DG 14:0_22:1

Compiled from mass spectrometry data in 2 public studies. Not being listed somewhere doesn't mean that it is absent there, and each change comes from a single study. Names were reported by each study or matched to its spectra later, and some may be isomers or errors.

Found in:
• liver (Mus musculus) [1 study]
• liver tumor (Mus musculus) [1 study]

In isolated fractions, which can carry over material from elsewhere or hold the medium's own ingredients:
• SH-SY5Y cells, endolysosomes (Homo sapiens) [1 study]